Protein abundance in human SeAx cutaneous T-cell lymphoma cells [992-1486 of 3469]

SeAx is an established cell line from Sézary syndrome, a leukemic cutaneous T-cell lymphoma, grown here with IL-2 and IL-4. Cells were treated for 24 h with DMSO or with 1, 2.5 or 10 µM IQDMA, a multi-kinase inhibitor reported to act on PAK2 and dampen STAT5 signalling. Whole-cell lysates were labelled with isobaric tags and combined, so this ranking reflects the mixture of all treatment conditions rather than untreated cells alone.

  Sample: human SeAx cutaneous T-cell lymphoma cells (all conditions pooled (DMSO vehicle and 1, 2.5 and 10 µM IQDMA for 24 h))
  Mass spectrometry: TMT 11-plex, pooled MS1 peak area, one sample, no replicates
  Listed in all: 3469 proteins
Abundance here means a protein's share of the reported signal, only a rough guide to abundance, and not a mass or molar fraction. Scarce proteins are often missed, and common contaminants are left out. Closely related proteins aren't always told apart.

gene name	protein name	share (ppm)
USP10	Ubiquitin carboxyl-terminal hydrolase 10	95
GOLGB1	Golgin subfamily B member 1	95
CPOX	Oxygen-dependent coproporphyrinogen-III oxidase, mitochondrial	95
H3C15	Histone H3.2	95
CUTA	Protein CutA	94
OPA1	Dynamin-like GTPase OPA1, mitochondrial	94
SLC7A5	Large neutral amino acids transporter small subunit 1	94
NT5DC1	5'-nucleotidase domain-containing protein 1	93
ALDH9A1	4-trimethylaminobutyraldehyde dehydrogenase	93
DIAPH1	Protein diaphanous homolog 1	93
NCEH1	Neutral cholesterol ester hydrolase 1	93
LRRFIP1	Leucine-rich repeat flightless-interacting protein 1	93
ERH	Enhancer of rudimentary homolog	93
PPP1R7	Protein phosphatase 1 regulatory subunit 7	93
MAT2B	Methionine adenosyltransferase 2 subunit beta	92
MYH13	Myosin-13	92
TSN	Translin	92
RAP1B	Ras-related protein Rap-1b	92
HACD3	Very-long-chain (3R)-3-hydroxyacyl-CoA dehydratase 3	92
CHERP	Calcium homeostasis endoplasmic reticulum protein	92
ATXN10	Ataxin-10	92
UBTF	Nucleolar transcription factor 1	91
TFAM	Transcription factor A, mitochondrial	91
OGDH	2-oxoglutarate dehydrogenase complex component E1	91
RANBP2	E3 SUMO-protein ligase RanBP2	91
RCN2	Reticulocalbin-2	90
CCAR1	Cell division cycle and apoptosis regulator protein 1	90
NCAPH	Condensin complex subunit 2	90
NUCKS1	Nuclear ubiquitous casein and cyclin-dependent kinase substrate 1	90
TMA7	Translation machinery-associated protein 7	90
CD109	CD109 antigen	90
PRDX4	Peroxiredoxin-4	90
PSMD4	26S proteasome non-ATPase regulatory subunit 4	90
ESYT1	Extended synaptotagmin-1	90
TBCB	Tubulin-folding cofactor B	89
CBFB	Core-binding factor subunit beta	89
AGPS	Alkyldihydroxyacetonephosphate synthase, peroxisomal	89
COPS4	COP9 signalosome complex subunit 4	89
AP1B1	AP-1 complex subunit beta-1	89
MTAP	S-methyl-5'-thioadenosine phosphorylase	88
SEC13	Protein SEC13 homolog	88
LIG3	DNA ligase 3	88
CARS1	Cysteine--tRNA ligase, cytoplasmic	88
MYDGF	Myeloid-derived growth factor	88
PPT1	Palmitoyl-protein thioesterase 1	88
THBS1	Thrombospondin-1	88
LMAN1	Protein ERGIC-53	88
CDK1	Cyclin-dependent kinase 1	88
EIF2B1	Translation initiation factor eIF2B subunit alpha	87
DDX39B	Spliceosome RNA helicase DDX39B	87
RBMXL1	RNA binding motif protein, X-linked-like-1	87
RSL1D1	Ribosomal L1 domain-containing protein 1	87
TMOD3	Tropomodulin-3	87
EIF2AK2	Interferon-induced, double-stranded RNA-activated protein kinase	87
GSTM1	Glutathione S-transferase Mu 1	87
SEC31A	Protein transport protein Sec31A	86
NDUFA5	NADH dehydrogenase [ubiquinone] 1 alpha subcomplex subunit 5	86
NAA50	N-alpha-acetyltransferase 50	86
ACACA	Acetyl-CoA carboxylase 1	85
NUDT5	ADP-sugar pyrophosphatase	85
NAPRT	Nicotinate phosphoribosyltransferase	85
TMEM109	Voltage-gated monoatomic cation channel TMEM109	84
ANXA7	Annexin A7	84
HBS1L	HBS1-like protein	84
ARHGAP1	Rho GTPase-activating protein 1	84
GLB1	Beta-galactosidase	84
UFD1	Ubiquitin recognition factor in ER-associated degradation protein 1	83
SRSF10	Serine/arginine-rich splicing factor 10	83
DENND4A	C-myc promoter-binding protein	83
LSM4	U6 snRNA-associated Sm-like protein LSm4	83
ECPAS	Proteasome adapter and scaffold protein ECM29	83
UGGT1	UDP-glucose:glycoprotein glucosyltransferase 1	82
RCL1	RNA 3'-terminal phosphate cyclase-like protein	82
NENF	Neudesin	82
RBM17	Splicing factor 45	82
PES1	Pescadillo homolog	82
UBA2	SUMO-activating enzyme subunit 2	82
ETFDH	Electron transfer flavoprotein-ubiquinone oxidoreductase, mitochondrial	82
PRPF31	U4/U6 small nuclear ribonucleoprotein Prp31	81
CAPN1	Calpain-1 catalytic subunit	81
PSMB4	Proteasome subunit beta type-4	81
PRPF40A	Pre-mRNA-processing factor 40 homolog A	81
HAT1	Histone acetyltransferase type B catalytic subunit	81
MTHFD1L	Monofunctional C1-tetrahydrofolate synthase, mitochondrial	80
SSR4	Translocon-associated protein subunit delta	80
LUC7L2	Putative RNA-binding protein Luc7-like 2	80
DRG1	Developmentally-regulated GTP-binding protein 1	80
WDR75	WD repeat-containing protein 75	80
CARHSP1	Calcium-regulated heat-stable protein 1	80
CORO7	Coronin-7	80
PAFAH1B3	Platelet-activating factor acetylhydrolase IB subunit alpha1	80
ME2	NAD-dependent malic enzyme, mitochondrial	80
CPT1A	Carnitine O-palmitoyltransferase 1, liver isoform	79
ERP44	Endoplasmic reticulum resident protein 44	79
ENO3	Beta-enolase	78
UBE2D3	Ubiquitin-conjugating enzyme E2 D3	78
ITGB1	Integrin beta-1	78
PRKAB1	5'-AMP-activated protein kinase subunit beta-1	78
TOP2B	DNA topoisomerase 2-beta	78
ATP5PF	ATP synthase peripheral stalk subunit F6, mitochondrial	78
SRSF6	Serine/arginine-rich splicing factor 6	77
EDF1	Endothelial differentiation-related factor 1	76
GGT1	Glutathione hydrolase 1 proenzyme	76
TRMT112	Multifunctional methyltransferase subunit TRM112-like protein	76
TMX1	Thioredoxin-related transmembrane protein 1	76
HMGB3	High mobility group protein B3	76
RAVER1	Ribonucleoprotein PTB-binding 1	76
EIF2A	Eukaryotic translation initiation factor 2A	75
AP3B1	AP-3 complex subunit beta-1	75
DCAF1	DDB1- and CUL4-associated factor 1	75
SRPRB	Signal recognition particle receptor subunit beta	75
CAB39	Calcium-binding protein 39	75
DDX6	Probable ATP-dependent RNA helicase DDX6	75
MAD2L1	Mitotic spindle assembly checkpoint protein MAD2A	75
PYGB	Glycogen phosphorylase, brain form	75
EIF1AX	Eukaryotic translation initiation factor 1A, X-chromosomal	75
SF3B6	Splicing factor 3B subunit 6	74
PPIL1	Peptidyl-prolyl cis-trans isomerase-like 1	74
ATP5ME	ATP synthase F(0) complex subunit e, mitochondrial	74
UFM1	Ubiquitin-fold modifier 1	74
MAP4K1	Mitogen-activated protein kinase kinase kinase kinase 1	74
CRKL	Crk-like protein	73
BOP1	Ribosome biogenesis protein BOP1	73
GRSF1	G-rich sequence factor 1	73
PSMB3	Proteasome subunit beta type-3	73
DYNC1LI1	Cytoplasmic dynein 1 light intermediate chain 1	73
GNB1	Guanine nucleotide-binding protein G(I)/G(S)/G(T) subunit beta-1	73
SNRNP40	U5 small nuclear ribonucleoprotein 40 kDa protein	72
TNPO3	Transportin-3	72
DENR	Density-regulated protein	72
MESD	LRP chaperone MESD	72
ATP5PB	ATP synthase peripheral stalk subunit b, mitochondrial	72
HUWE1	E3 ubiquitin-protein ligase HUWE1	72
UQCRH	Cytochrome b-c1 complex subunit 6, mitochondrial	72
MRPS22	Small ribosomal subunit protein mS22	71
SSR1	Translocon-associated protein subunit alpha	71
UBE2K	Ubiquitin-conjugating enzyme E2 K	71
AP2A1	AP-2 complex subunit alpha-1	71
IPO7	Importin-7	71
PTRH2	Peptidyl-tRNA hydrolase 2, mitochondrial	71
BCAS2	Pre-mRNA-splicing factor SPF27	71
FNBP1	Formin-binding protein 1	71
PMM2	Phosphomannomutase 2	70
LSM6	U6 snRNA-associated Sm-like protein LSm6	70
CSNK2B	Casein kinase II subunit beta	70
TIMM44	Mitochondrial import inner membrane translocase subunit TIM44	70
PAFAH1B1	Platelet-activating factor acetylhydrolase IB subunit beta	70
SART3	Spliceosome associated factor 3, U4/U6 recycling protein	70
CKAP4	Cytoskeleton-associated protein 4	69
PSMD5	26S proteasome non-ATPase regulatory subunit 5	69
ATP5MG	ATP synthase F(0) complex subunit g, mitochondrial	69
TRIR	Telomerase RNA component interacting RNase	69
LARP1	La-related protein 1	69
VPS35	Vacuolar protein sorting-associated protein 35	69
PEA15	Astrocytic phosphoprotein PEA-15	69
WDR43	WD repeat-containing protein 43	69
PSMB9	Proteasome subunit beta type-9	69
BAIAP2L1	BAR/IMD domain-containing adapter protein 2-like 1	68
ERLIN2	Erlin-2	68
H1-10	Histone H1.10	68
ABCF2	ATP-binding cassette sub-family F member 2	68
RFC5	Replication factor C subunit 5	68
DIABLO	Diablo IAP-binding mitochondrial protein	68
AARSD1	Alanyl-tRNA editing protein Aarsd1	68
GLOD4	Glyoxalase domain-containing protein 4	67
RAB1A	Ras-related protein Rab-1A	67
CD44	CD44 antigen	67
TRIM26	Tripartite motif-containing protein 26	67
USP39	Ubiquitin carboxyl-terminal hydrolase 39	67
MCMBP	Mini-chromosome maintenance complex-binding protein	67
IL4I1	L-amino-acid oxidase	67
PPAT	Amidophosphoribosyltransferase	66
PPP1CA	Serine/threonine-protein phosphatase PP1-alpha catalytic subunit	66
TOMM20	Mitochondrial import receptor subunit TOM20 homolog	66
ARHGEF2	Rho guanine nucleotide exchange factor 2	66
GLS	Glutaminase kidney isoform, mitochondrial	66
MYO1B	Unconventional myosin-Ib	66
RABGGTA	Geranylgeranyl transferase type-2 subunit alpha	66
EPB41	Protein 4.1	65
U2SURP	U2 snRNP-associated SURP motif-containing protein	65
FLAD1	FAD synthase	65
MOB1B	MOB kinase activator 1B	65
MOB1A	MOB kinase activator 1A	65
CLPP	ATP-dependent Clp protease proteolytic subunit, mitochondrial	64
PLPBP	Pyridoxal phosphate homeostasis protein	64
TOR1AIP1	Torsin-1A-interacting protein 1	64
CLUH	Clustered mitochondria protein homolog	64
NUFIP2	FMR1-interacting protein NUFIP2	64
DCXR	L-xylulose reductase	64
ACTR1A	Alpha-centractin	64
FAH	Fumarylacetoacetase	63
GM2A	Ganglioside GM2 activator	63
UBXN1	UBX domain-containing protein 1	63
NUP155	Nuclear pore complex protein Nup155	63
PYCR1	Pyrroline-5-carboxylate reductase 1, mitochondrial	63
IGF2BP1	Insulin-like growth factor 2 mRNA-binding protein 1	63
SOD2	Superoxide dismutase [Mn], mitochondrial	62
TRA2A	Transformer-2 protein homolog alpha	62
TPX2	Targeting protein for Xklp2	62
RFC2	Replication factor C subunit 2	62
NRDC	Nardilysin	62
PGLS	6-phosphogluconolactonase	62
SEC23IP	SEC23-interacting protein	62
THUMPD1	THUMP domain-containing protein 1	62
PRPF3	U4/U6 small nuclear ribonucleoprotein Prp3	62
CPSF7	Cleavage and polyadenylation specificity factor subunit 7	62
SNX5	Sorting nexin-5	62
LSP1	Lymphocyte-specific protein 1	62
TUBA4A	Tubulin alpha-4A chain	62
CTBP1	C-terminal-binding protein 1	61
ASH2L	Set1/Ash2 histone methyltransferase complex subunit ASH2	61
EDC4	Enhancer of mRNA-decapping protein 4	61
KIF2A	Kinesin-like protein KIF2A	61
IL2RA	Interleukin-2 receptor subunit alpha	61
ZRANB2	Zinc finger Ran-binding domain-containing protein 2	61
ATP1B3	Sodium/potassium-transporting ATPase subunit beta-3	61
RPL37A	Large ribosomal subunit protein eL43	61
PAPSS1	Bifunctional 3'-phosphoadenosine 5'-phosphosulfate synthase 1	61
NSDHL	Sterol-4-alpha-carboxylate 3-dehydrogenase, decarboxylating	60
EPS15	Epidermal growth factor receptor substrate 15	60
TXNDC12	Thioredoxin domain-containing protein 12	60
NOVA2	RNA-binding protein Nova-2	60
CTNNBL1	Beta-catenin-like protein 1	60
SRP68	Signal recognition particle subunit SRP68	60
TACC1	Transforming acidic coiled-coil-containing protein 1	60
CISD2	CDGSH iron-sulfur domain-containing protein 2	60
MTDH	Protein LYRIC	60
AIMP2	Aminoacyl tRNA synthase complex-interacting multifunctional protein 2	60
DYNLL1	Dynein light chain 1, cytoplasmic	59
EML4	Echinoderm microtubule-associated protein-like 4	59
EMD	Emerin	59
DHFR	Dihydrofolate reductase	59
SUCLG2	Succinate--CoA ligase [GDP-forming] subunit beta, mitochondrial	59
ARF4	ADP-ribosylation factor 4	59
PEX19	Peroxisomal biogenesis factor 19	59
AP3D1	AP-3 complex subunit delta-1	59
ATAD2	ATPase family AAA domain-containing protein 2	59
ZC3HAV1	Zinc finger CCCH-type antiviral protein 1	59
SAFB2	Scaffold attachment factor B2	59
NARS1	Asparagine--tRNA ligase, cytoplasmic	59
ENSA	Alpha-endosulfine	59
GGCT	Gamma-glutamylcyclotransferase	59
SLC4A1AP	Kanadaptin	59
POLDIP2	Polymerase delta-interacting protein 2	59
PDXK	Pyridoxal kinase	59
XPNPEP1	Xaa-Pro aminopeptidase 1	59
SEPTIN7	Septin-7	58
UTP15	U3 small nucleolar RNA-associated protein 15 homolog	58
TWF2	Twinfilin-2	58
CALU	Calumenin	58
OSTF1	Osteoclast-stimulating factor 1	58
VPS29	Vacuolar protein sorting-associated protein 29	58
LSM3	U6 snRNA-associated Sm-like protein LSm3	58
TES	Testin	58
TJP2	Tight junction protein 2	58
MEMO1	Protein MEMO1	58
NXN	Nucleoredoxin	58
RAD23A	UV excision repair protein RAD23 homolog A	57
PPP6C	Serine/threonine-protein phosphatase 6 catalytic subunit	57
CA2	Carbonic anhydrase 2	57
MYH10	Myosin-10	57
MANF	Mesencephalic astrocyte-derived neurotrophic factor	57
MAP2K1	Dual specificity mitogen-activated protein kinase kinase 1	57
HLA-DQA2	HLA class II histocompatibility antigen, DQ alpha 2 chain	57
HMOX2	Heme oxygenase 2	57
DDX39A	ATP-dependent RNA helicase DDX39A	57
TLN2	Talin-2	57
COX7A2	Cytochrome c oxidase subunit 7A2, mitochondrial	57
RO60	RNA-binding protein RO60	57
TACC3	Transforming acidic coiled-coil-containing protein 3	57
GAK	Cyclin-G-associated kinase	57
SH3BP1	SH3 domain-binding protein 1	57
NUDCD1	NudC domain-containing protein 1	57
GBF1	Golgi-specific brefeldin A-resistance guanine nucleotide exchange factor 1	57
SMARCE1	SWI/SNF-related matrix-associated actin-dependent regulator of chromatin subfamily E member 1	57
SMAP	Small acidic protein	56
BZW2	eIF5-mimic protein 1	56
RAB5C	Ras-related protein Rab-5C	56
UBE2G1	Ubiquitin-conjugating enzyme E2 G1	56
CIAPIN1	Anamorsin	56
SCRIB	Protein scribble homolog	56
NAPA	Alpha-soluble NSF attachment protein	56
CRYZ	Quinone oxidoreductase	55
RPL36A	Large ribosomal subunit protein eL42	55
MRPS5	Small ribosomal subunit protein uS5m	55
FAM162A	Protein FAM162A	55
PHF5A	PHD finger-like domain-containing protein 5A	55
CTTN	Src substrate cortactin	55
KRR1	KRR1 small subunit processome component homolog	55
NDUFV1	NADH dehydrogenase [ubiquinone] flavoprotein 1, mitochondrial	55
CEP170	Centrosomal protein of 170 kDa	55
SAMD9	Sterile alpha motif domain-containing protein 9	55
SRPRA	Signal recognition particle receptor subunit alpha	55
PELP1	Proline-, glutamic acid- and leucine-rich protein 1	55
NIP7	60S ribosome subunit biogenesis protein NIP7 homolog	54
AP2M1	AP-2 complex subunit mu	54
CSRP1	Cysteine and glycine-rich protein 1	54
SRM	Spermidine synthase	54
PRP4K	Serine/threonine-protein kinase PRP4 homolog	54
KIF5B	Kinesin-1 heavy chain	54
TBL3	Transducin beta-like protein 3	54
WDR3	WD repeat-containing protein 3	54
NDUFA4	Cytochrome c oxidase subunit NDUFA4	53
NIT2	Omega-amidase NIT2	53
GNS	N-acetylglucosamine-6-sulfatase	53
ARL3	ADP-ribosylation factor-like protein 3	53
COPS8	COP9 signalosome complex subunit 8	53
POLR2E	DNA-directed RNA polymerases I, II, and III subunit RPABC1	53
DDX47	Probable ATP-dependent RNA helicase DDX47	53
RNF25	E3 ubiquitin-protein ligase RNF25	53
VASP	Vasodilator-stimulated phosphoprotein	53
GAR1	H/ACA ribonucleoprotein complex subunit 1	53
HSP90AB4P	Putative heat shock protein HSP 90-beta 4	53
HDLBP	Vigilin	53
SCARB2	Lysosome membrane protein 2	53
STAT3	Signal transducer and activator of transcription 3	52
IDH1	Isocitrate dehydrogenase [NADP] cytoplasmic	52
FIP1L1	Pre-mRNA 3'-end-processing factor FIP1	52
TUBB8	Tubulin beta-8 chain	52
NCALD	Neurocalcin-delta	52
SAMM50	Sorting and assembly machinery component 50 homolog	52
SAR1A	Small COPII coat GTPase SAR1A	52
NCAPG	Condensin complex subunit 3	52
NUP153	Nuclear pore complex protein Nup153	52
RANBP3	Ran-binding protein 3	52
DNAJC8	DnaJ homolog subfamily C member 8	51
DAZAP1	DAZ-associated protein 1	51
CSTB	Cystatin-B	51
LRRFIP2	Leucine-rich repeat flightless-interacting protein 2	51
HDAC2	Histone deacetylase 2	51
NDUFV2	NADH dehydrogenase [ubiquinone] flavoprotein 2, mitochondrial	51
UHRF1	E3 ubiquitin-protein ligase UHRF1	51
TRMT10C	tRNA methyltransferase 10 homolog C	51
EDC3	Enhancer of mRNA-decapping protein 3	51
SNX1	Sorting nexin-1	51
NCOA5	Nuclear receptor coactivator 5	51
RPL22L1	Ribosomal protein eL22-like	51
RRP12	RRP12-like protein	51
CTH	Cystathionine gamma-lyase	51
MRTO4	mRNA turnover protein 4 homolog	51
CEP131	Centrosomal protein of 131 kDa	50
YBX3	Y-box-binding protein 3	50
TUBA1C	Tubulin alpha-1C chain	50
HDAC1	Histone deacetylase 1	50
TPD52	Tumor protein D52	50
LRPAP1	Alpha-2-macroglobulin receptor-associated protein	50
PSMD10	26S proteasome non-ATPase regulatory subunit 10	50
SGTA	Small glutamine-rich tetratricopeptide repeat-containing protein alpha	50
MRPS23	Small ribosomal subunit protein mS23	50
PRMT3	Protein arginine N-methyltransferase 3	50
NDUFA10	NADH dehydrogenase [ubiquinone] 1 alpha subcomplex subunit 10, mitochondrial	50
FRG1	Protein FRG1	50
SKIC8	Superkiller complex protein 8	50
GNG5	Guanine nucleotide-binding protein G(I)/G(S)/G(O) subunit gamma-5	50
THOC5	THO complex subunit 5	49
TIMM50	Mitochondrial import inner membrane translocase subunit TIM50	49
HTATSF1	17S U2 SnRNP complex component HTATSF1	49
SYMPK	Symplekin	49
IDH3B	Isocitrate dehydrogenase [NAD] subunit beta, mitochondrial	49
TP53BP1	TP53-binding protein 1	49
SEC61A1	Protein transport protein Sec61 subunit alpha isoform 1	49
DCTD	Deoxycytidylate deaminase	49
NAE1	NEDD8-activating enzyme E1 regulatory subunit	49
GNAI2	Guanine nucleotide-binding protein G(i) subunit alpha-2	49
SRSF5	Serine/arginine-rich splicing factor 5	49
NDUFS4	NADH dehydrogenase [ubiquinone] iron-sulfur protein 4, mitochondrial	49
ATP5IF1	ATPase inhibitor, mitochondrial	49
TMSB10	Thymosin beta-10	49
IDI1	Isopentenyl-diphosphate Delta-isomerase 1	49
UAP1	UDP-N-acetylhexosamine pyrophosphorylase	48
TBRG4	FAST kinase domain-containing protein 4	48
KRT7	Keratin, type II cytoskeletal 7	48
SNRPB2	U2 small nuclear ribonucleoprotein B''	48
CDK12	Cyclin-dependent kinase 12	48
UBE2Q1	Ubiquitin-conjugating enzyme E2 Q1	48
COPS5	COP9 signalosome complex subunit 5	48
RAE1	mRNA export factor RAE1	48
COPG2	Coatomer subunit gamma-2	48
ARL1	ADP-ribosylation factor-like protein 1	48
DNAJA3	DnaJ homolog subfamily A member 3, mitochondrial	48
SCFD1	Sec1 family domain-containing protein 1	48
TUBG1	Tubulin gamma-1 chain	48
TIAL1	Nucleolysin TIAR	48
NDUFA13	NADH dehydrogenase [ubiquinone] 1 alpha subcomplex subunit 13	47
NELFCD	Negative elongation factor C/D	47
CASP3	Caspase-3	47
LPXN	Leupaxin	47
MRPL15	Large ribosomal subunit protein uL15m	47
PML	Protein PML	47
TFG	Protein TFG	47
EPS15L1	Epidermal growth factor receptor substrate 15-like 1	46
FCER2	Low affinity immunoglobulin epsilon Fc receptor	46
MYEF2	Myelin expression factor 2	46
XRCC1	DNA repair protein XRCC1	46
ENOPH1	Enolase-phosphatase E1	46
GID8	Glucose-induced degradation protein 8 homolog	46
RAP1GDS1	Rap1 GTPase-GDP dissociation stimulator 1	46
SNX2	Sorting nexin-2	46
GRB2	Growth factor receptor-bound protein 2	46
KIF11	Kinesin-like protein KIF11	46
EIF1	Eukaryotic translation initiation factor 1	46
MTX1	Metaxin-1	46
POLR2H	DNA-directed RNA polymerases I, II, and III subunit RPABC3	46
PPP3CA	Protein phosphatase 3 catalytic subunit alpha	46
PEX14	Peroxisomal membrane protein PEX14	45
TECR	Very-long-chain enoyl-CoA reductase	45
ATP2B4	Plasma membrane calcium-transporting ATPase 4	45
AKR1B1	Aldo-keto reductase family 1 member B1	45
PDLIM5	PDZ and LIM domain protein 5	45
TOMM5	Mitochondrial import receptor subunit TOM5 homolog	45
SLC1A4	Neutral amino acid transporter A	45
RAC2	Ras-related C3 botulinum toxin substrate 2	45
CNP	2',3'-cyclic-nucleotide 3'-phosphodiesterase	45
NDUFA6	NADH dehydrogenase [ubiquinone] 1 alpha subcomplex subunit 6	45
ANXA4	Annexin A4	45
POLR2B	DNA-directed RNA polymerase II subunit RPB2	45
NOL11	Nucleolar protein 11	45
CAPZA2	F-actin-capping protein subunit alpha-2	44
OPTN	Optineurin	44
LNPEP	Leucyl-cystinyl aminopeptidase	44
MDC1	Mediator of DNA damage checkpoint protein 1	44
SEC23B	Protein transport protein Sec23B	44
ACAD9	Complex I assembly factor ACAD9, mitochondrial	44
DDX41	Probable ATP-dependent RNA helicase DDX41	44
SLTM	SAFB-like transcription modulator	44
ARCN1	Coatomer subunit delta	44
RAC1	Ras-related C3 botulinum toxin substrate 1	44
FARSA	Phenylalanine--tRNA ligase alpha subunit	44
PPIF	Peptidyl-prolyl cis-trans isomerase F, mitochondrial	44
PRPSAP2	Phosphoribosyl pyrophosphate synthase-associated protein 2	44
EML2	Echinoderm microtubule-associated protein-like 2	43
PRRC1	Protein PRRC1	43
PCYT1A	Choline-phosphate cytidylyltransferase A	43
NDUFS2	NADH dehydrogenase [ubiquinone] iron-sulfur protein 2, mitochondrial	43
RRP9	U3 small nucleolar RNA-interacting protein 2	43
NUP62	Nuclear pore glycoprotein p62	43
PPP1R18	Phostensin	43
SF3A2	Splicing factor 3A subunit 2	43
CCDC88B	Coiled-coil domain-containing protein 88B	43
ERC1	ELKS/Rab6-interacting/CAST family member 1	43
COASY	Bifunctional coenzyme A synthase	43
UBE2D2	Ubiquitin-conjugating enzyme E2 D2	42
MRPL44	Large ribosomal subunit protein mL44	42
PGK2	Phosphoglycerate kinase 2	42
EMG1	Ribosomal RNA small subunit methyltransferase NEP1	42
TBL1XR1	F-box-like/WD repeat-containing protein TBL1XR1	42
PPP6R3	Serine/threonine-protein phosphatase 6 regulatory subunit 3	42
CSTF3	Cleavage stimulation factor subunit 3	42
HLA-F	HLA class I histocompatibility antigen, alpha chain F	42
KPNA3	Importin subunit alpha-4	42
ITGAL	Integrin alpha-L	42
TNPO2	Transportin-2	42
GIT1	ARF GTPase-activating protein GIT1	42
MRPL39	Large ribosomal subunit protein mL39	42
DYNLRB1	Dynein light chain roadblock-type 1	42
MRPL47	Large ribosomal subunit protein uL29m	42
CHLSN	Protein cholesin	42
GTPBP1	GTP-binding protein 1	42
RAD50	DNA repair protein RAD50	42
POLR2A	DNA-directed RNA polymerase II subunit RPB1	42
SUMO2	Small ubiquitin-related modifier 2	42
CD86	T-lymphocyte activation antigen CD86	42
ACSS1	Acetyl-coenzyme A synthetase 2-like, mitochondrial	41
ALMS1	Centrosome-associated protein ALMS1	41
PPP5C	Serine/threonine-protein phosphatase 5	41
PLBD2	Putative phospholipase B-like 2	41
UQCR10	Cytochrome b-c1 complex subunit 9	41
CYP1B1	Cytochrome P450 1B1	41
SLC25A1	Tricarboxylate transport protein, mitochondrial	41
TRIP13	Pachytene checkpoint protein 2 homolog	41
POR	NADPH--cytochrome P450 reductase	41
PIN1	Peptidyl-prolyl cis-trans isomerase NIMA-interacting 1	41
PPA2	Inorganic pyrophosphatase 2, mitochondrial	41
CENPF	Centromere protein F	41
RAB3GAP1	Rab3 GTPase-activating protein catalytic subunit	41
RRS1	Ribosome biogenesis regulatory protein homolog	41
PQBP1	Polyglutamine-binding protein 1	41
STOM	Stomatin	41
IK	Protein Red	40
CDK5RAP3	CDK5 regulatory subunit-associated protein 3	40
HOMER3	Homer protein homolog 3	40
CRYZL1	Quinone oxidoreductase-like protein 1	40
EEF1E1	Eukaryotic translation elongation factor 1 epsilon-1	40
AK3	GTP:AMP phosphotransferase AK3, mitochondrial	40
SF3B4	Splicing factor 3B subunit 4	40
PSMB7	Proteasome subunit beta type-7	40
UBA3	NEDD8-activating enzyme E1 catalytic subunit	40
PABPN1	Polyadenylate-binding protein 2	40
ENY2	Transcription and mRNA export factor ENY2	40
CERS2	Ceramide synthase 2	40
EEA1	Early endosome antigen 1	40
CD38	ADP-ribosyl cyclase/cyclic ADP-ribose hydrolase 1	40
SCCPDH	Saccharopine dehydrogenase-like oxidoreductase	40
SCAMP3	Secretory carrier-associated membrane protein 3	40
TRAPPC3	Trafficking protein particle complex subunit 3	40